Dentin matrix acidic phosphoprotein 1 (DMP1), Homo sapiens

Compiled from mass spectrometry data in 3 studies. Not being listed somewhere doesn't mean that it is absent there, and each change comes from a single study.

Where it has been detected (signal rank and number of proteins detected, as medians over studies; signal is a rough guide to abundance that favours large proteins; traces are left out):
• dentin  rank 4 of 120 (1 study)
• skull  rank 830 of 5100 (1 study)
• skull bone marrow  rank 1600 of 4300 (1 study)

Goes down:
• iPSC 201B7 vs parental dermal fibroblasts — human induced pluripotent stem cells 201B7 vs human dermal fibroblasts HDF1388 in culture — quantified only in Fibroblasts (n=3)

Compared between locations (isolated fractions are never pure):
• skull vs pelvis — Homo sapiens — quantified only in Skull (n=15)
• skull vs vertebra — Homo sapiens — quantified only in Skull (n=15)